**Vesicle-associated membrane protein 8 (Vamp8) in Mus musculus (entries 1 to 170 of 340)**

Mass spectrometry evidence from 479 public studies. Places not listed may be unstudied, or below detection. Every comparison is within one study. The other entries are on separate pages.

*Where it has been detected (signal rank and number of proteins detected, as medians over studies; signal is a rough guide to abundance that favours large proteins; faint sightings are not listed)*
* mast cells [no. 140 of 6600 (1 study)]
* liver-recruited macrophages [no. 140 of 4600 (1 study)]
* peritoneal mast cells [no. 200 of 4700 (1 study)]
* peritoneal macrophages [no. 240 of 6800 (1 study)]
* pancreatic cancer cells [no. 290 of 7100 (1 study)]
* small cell lung cancer cells [no. 310 of 5700 (1 study)]
* bone marrow inflammatory monocytes [no. 360 of 6700 (1 study)]
* hematopoietic progenitor cells [no. 410 of 6600 (1 study)]
* splenic red pulp macrophages [no. 400 of 6400 (1 study)]
* spinal cord macrophages [no. 470 of 8400 (1 study)]
* femur [no. 410 of 6200 (1 study)]
* lung adenocarcinoma cells [no. 390 of 5500 (1 study)]
* Hoxb8-derived neutrophils [no. 340 of 3900 (1 study)]
* blood myeloid cells [no. 460 of 6000 (1 study)]
* peritoneal exudate cells [no. 420 of 4700 (1 study)]
* pancreatic cancer organoids [no. 440 of 5100 (1 study)]
* J774A.1 cells [no. 500 of 5900 (1 study)]
* hematopoietic stem cells [no. 460 of 4900 (2 studies, 330 to 600)]
* pelvis [no. 540 of 6100 (1 study)]
* Hoxb8 progenitor cells [no. 540 of 4800 (1 study)]
* forearm bone [no. 630 of 6400 (1 study)]
* Hepa 1-6 cells [no. 640 of 6100 (2 studies, 480 to 780)]
* AML12 cells [no. 540 of 4100 (3 studies, 500 to 860)]
* Hoxb8-derived macrophages [no. 560 of 4300 (1 study)]
* bone marrow-derived dendritic cells [no. 460 of 2900 (2 studies, 270 to 660)]
* MEF cells [no. 630 of 5100 (1 study)]
* Ba/F3 cells [no. 620 of 4900 (3 studies, 460 to 1600)]
* cultured microglia [no. 760 of 7000 (1 study)]
* osteoclasts [no. 540 of 3400 (1 study)]
* kidney abscess (Mus musculus with Staphylococcus aureus) [no. 480 of 2100 (1 study)]
* leukemia stem cells [no. 830 of 6100 (2 studies, 380 to 1300)]
* cancer-associated fibroblasts [no. 800 of 5500 (1 study)]
* Paneth cells (Mus musculus with Salmonella enterica) [no. 750 of 4600 (1 study)]
* BMA3.1A7 cells [no. 830 of 5500 (1 study)]
* lung neutrophils [no. 720 of 4000 (2 studies, 400 to 1000)]
* EpH4 cells [no. 500 of 1800 (1 study)]
* microglia [no. 910 of 6000 (9 studies, middle half 660 to 1200)]
* bone marrow monocytes [no. 760 of 4100 (1 study)]
* pancreas [no. 830 of 4800 (4 studies, 200 to 1800)]
* renal proximal tubule cells [no. 540 of 2000 (1 study)]
* Paneth cells [no. 830 of 4600 (1 study)]
* mIMCD-3 cells [no. 890 of 5100 (2 studies, 800 to 980)]
* alveolar macrophages [no. 800 of 4000 (1 study)]
* cortical thymic epithelial cells [no. 700 of 2900 (1 study)]
* abscess interface (Mus musculus with Staphylococcus aureus) [no. 620 of 2200 (1 study)]
* AML cells [no. 1000 of 5600 (1 study)]
* bone marrow [no. 700 of 2600 (5 studies, 310 to 770)]
* hepatocytes [no. 1100 of 6600 (3 studies, 560 to 1900)]
* bone marrow-derived macrophages (Mus musculus with Mycobacterium avium) [no. 640 of 2100 (1 study)]
* reticulocytes [no. 630 of 2000 (1 study)]
* bone marrow neutrophils [no. 930 of 4000 (3 studies, 270 to 1000)]
* kidney tubules [no. 1100 of 6100 (2 studies, 1000 to 1200)]
* forepaw [no. 630 of 1800 (1 study)]
* RIL-175 cells [no. 640 of 1900 (1 study)]
* calvaria [no. 1000 of 4600 (1 study)]
* preosteoclasts [no. 1100 of 5600 (1 study)]
* C2C12 myotubes [no. 1100 of 5300 (2 studies, 720 to 1500)]
* RAW264.7 cells [no. 1100 of 5100 (4 studies, 800 to 1600)]
* saliva [no. 800 of 2700 (1 study)]
* blood basophils [no. 940 of 3700 (1 study)]
* fetal liver HSPCs [no. 960 of 3800 (1 study)]
* gonadal white adipocytes [no. 1400 of 7600 (1 study)]
* bone marrow-derived dendritic cells (Mus musculus with Murine coronavirus) [no. 800 of 2600 (1 study)]
* pulmonary artery smooth muscle cells [no. 750 of 2200 (1 study)]
* pancreatic islets [no. 1400 of 7200 (4 studies, 910 to 1800)]
* lung [no. 1200 of 5700 (19 studies, middle half 820 to 2000)]
* spleen [no. 1300 of 6600 (11 studies, middle half 1200 to 1500)]
* hepatoma cells [no. 1500 of 8600 (1 study)]
* MPC3 cells [no. 830 of 2500 (1 study)]
* Hoxb8-FL cells [no. 840 of 2600 (1 study)]
* C2C12 cells [no. 1300 of 6100 (2 studies)]
* paw skin [no. 1400 of 6900 (2 studies, 1100 to 1700)]
* blood progenitor cells [no. 1600 of 8300 (1 study)]
* CD4+ T cells [no. 1500 of 7100 (7 studies, 620 to 3400)]
* nucleus pulposus [no. 1200 of 4300 (1 study)]
* MutuDC cells [no. 1400 of 6400 (1 study)]
* kidney [no. 1300 of 5200 (22 studies, middle half 1200 to 2000)]
* dorsal root ganglion macrophages [no. 780 of 1900 (1 study)]
* blastocyst [no. 1200 of 4300 (4 studies, 600 to 1800)]
* stomach [no. 1600 of 7700 (3 studies, 970 to 1700)]
* RAW264.7 cells (Mus musculus with Streptococcus suis) [no. 990 of 2800 (1 study)]
* 3T3-L1 adipocytes [no. 880 of 2200 (1 study)]
* MIN6 cells [no. 1400 of 5600 (2 studies, 1000 to 1900)]
* bone marrow-derived macrophages [no. 1300 of 4300 (12 studies, middle half 630 to 1900)]
* BV-2 cells [no. 1500 of 6000 (5 studies, 480 to 1800)]
* macrophages [no. 1500 of 5500 (2 studies, 810 to 2100)]
* immortalized bone marrow-derived macrophages [no. 1300 of 4400 (5 studies, 720 to 1500)]
* embryonic fibroblasts [no. 1500 of 5100 (22 studies, middle half 1200 to 1900)]
* intestinal organoids [no. 1400 of 4600 (3 studies, 1300 to 3500)]
* kidney cortex [no. 870 of 1700 (2 studies, 730 to 1000)]
* monocytic MDSCs [no. 910 of 1900 (1 study)]
* large intestine [no. 1800 of 7300 (1 study)]
* intestine [no. 1800 of 7600 (3 studies, 830 to 2800)]
* cerebral microvessels [no. 1000 of 2300 (1 study)]
* glomerulus [no. 1400 of 4200 (5 studies, 640 to 1700)]
* prostate [no. 1200 of 3100 (2 studies, 1000 to 1400)]
* gonadal adipose tissue [no. 1700 of 6400 (1 study)]
* N9 microglia [no. 1700 of 6300 (1 study)]
* subcutaneous white adipose tissue [no. 1700 of 6100 (3 studies, 1500 to 2400)]
* tenocytes [no. 1700 of 6200 (1 study)]
* late 2-cell embryo [no. 1600 of 5200 (2 studies, 1400 to 1800)]
* preMegE bone marrow progenitors [no. 1400 of 4200 (1 study)]
* primary hepatocytes [no. 1600 of 4900 (2 studies, 1200 to 2000)]
* IMG microglial cells [no. 2000 of 7700 (2 studies, 1700 to 2200)]
* aorta [no. 1500 of 4400 (3 studies, 1400 to 1900)]
* Pfa1 cells [no. 1400 of 4100 (1 study)]
* full-grown oocytes [no. 1100 of 2200 (1 study)]
* late 1-cell embryo [no. 1700 of 5200 (2 studies, 1400 to 2000)]
* tendon [no. 1400 of 3600 (1 study)]
* CD8+ T cells [no. 1900 of 6700 (12 studies, middle half 1500 to 2800)]
* immortalized macrophages [no. 1400 of 3400 (2 studies, 290 to 2400)]
* small intestine epithelium [no. 1500 of 4200 (2 studies, 1200 to 1800)]
* morula [no. 1500 of 4300 (2 studies, 1100 to 1900)]
* alveolar type 2 cells [no. 1400 of 3700 (1 study)]
* glomeruli [no. 2300 of 9700 (1 study)]
* naive CD4+ T cells [no. 1400 of 3500 (2 studies, 1300 to 1400)]
* submandibular gland [no. 1500 of 3900 (1 study)]
* thymus [no. 2100 of 7900 (2 studies, 1800 to 2400)]
* MII oocytes [no. 1700 of 5200 (2 studies, 1400 to 2000)]
* jejunum [no. 1700 of 5400 (3 studies, 1400 to 2500)]
* synovial fluid [no. 1000 of 2000 (1 study)]
* skin [no. 1800 of 5500 (2 studies, 1600 to 1900)]
* 1-cell embryo [no. 1200 of 2500 (1 study)]
* LM3 cells [no. 1800 of 5800 (1 study)]
* sciatic nerve [no. 2000 of 7000 (3 studies, 1600 to 3000)]
* lung tumor-derived cells [no. 1100 of 2000 (1 study)]
* oocytes [no. 1300 of 2800 (4 studies, 320 to 2400)]
* Th2 cells [no. 2100 of 7200 (2 studies, 1700 to 2500)]
* metaphase II oocytes [no. 1000 of 1600 (1 study)]
* back skin [no. 1500 of 3600 (1 study)]
* kidney medullary cells [no. 1700 of 4200 (1 study)]
* pancreatic epithelial cells [no. 1900 of 5400 (1 study)]
* primary myoblasts [no. 1600 of 4100 (1 study)]
* cardiac outflow tract [no. 2000 of 6200 (1 study)]
* muscle-tendon junction [no. 1500 of 3400 (1 study)]
* glomerular endothelial cells [no. 1600 of 4000 (1 study)]
* Y1 cells [no. 1500 of 3400 (1 study)]
* γδT17 cells [no. 2100 of 6100 (1 study)]
* back skin dermis [no. 1200 of 1900 (1 study)]
* lacrimal gland [no. 1000 of 1500 (1 study)]
* skeletal muscle [no. 2200 of 6500 (3 studies, 1500 to 2500)]
* activated T cells [no. 1300 of 2300 (1 study)]
* NIH-3T3 cells [no. 2000 of 5300 (6 studies, 1300 to 2600)]
* 8-cell embryo [no. 1700 of 3900 (2 studies, 1500 to 1900)]
* gastric epithelial cells [no. 1800 of 4400 (1 study)]
* cecal submucosal edema [no. 1300 of 2100 (1 study)]
* brain endothelial cells [no. 1800 of 4300 (5 studies, 1200 to 3100)]
* sublingual gland [no. 1700 of 3900 (1 study)]
* liver [no. 2000 of 5100 (73 studies, middle half 1500 to 2300)]
* reprogrammed hepatocytes [no. 1800 of 3800 (1 study)]
* KP-1 cells [no. 1700 of 3600 (1 study)]
* T cells [no. 2200 of 5700 (2 studies, 1800 to 2600)]
* CLU177 cells [no. 1900 of 4100 (1 study)]
* intestinal epithelial cells [no. 2500 of 7300 (1 study)]
* colon [no. 2300 of 6100 (6 studies, 1900 to 4300)]
* visceral adipose tissue [no. 2900 of 8700 (1 study)]
* preCFU-E bone marrow progenitors [no. 2000 of 4400 (1 study)]
* podocytes [no. 1800 of 3500 (1 study)]
* oocytes and preimplantation embryos [no. 1600 of 2600 (1 study)]
* colon epithelium (Mus musculus with Citrobacter rodentium) [no. 2500 of 6300 (1 study)]
* lymph node T cells [no. 2600 of 7000 (1 study)]
* embryo [no. 2300 of 5400 (2 studies, 1700 to 3000)]
* iKras PDAC cells [no. 2300 of 5100 (1 study)]
* sperm [no. 2000 of 3800 (2 studies, 1200 to 2700)]
* epididymal white adipose tissue [no. 2400 of 5500 (4 studies, 2100 to 2800)]
* KPK cells [no. 2000 of 3700 (1 study)]
* marginal zone B cells [no. 2300 of 4900 (1 study)]
* splenic marginal zone B cells [no. 2300 of 4900 (1 study)]
* right atrium [no. 2400 of 5500 (2 studies, 1900 to 2900)]
* colon epithelial cells [no. 2200 of 4700 (5 studies, 1900 to 2600)]